Title: SYNPO2, synaptopodin 2 in Equus caballus [ENSECAP00000015737]

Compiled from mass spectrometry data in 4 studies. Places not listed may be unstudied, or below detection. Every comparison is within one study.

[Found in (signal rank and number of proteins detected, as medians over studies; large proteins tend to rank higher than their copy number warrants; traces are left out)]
• common digital extensor tendon  #1100 of 3800 (1 study)
• deep digital flexor tendon  #1100 of 3900 (1 study)
• superficial digital flexor tendon  #1300 of 4600 (1 study)
• right atrium  #2000 of 3900 (2 studies, 1800 to 2300)
• left atrium  #1900 of 3100 (3 studies, 1200 to 2000)
• right ventricle  #2600 of 4600 (1 study)
• left ventricle  #2700 of 4500 (1 study)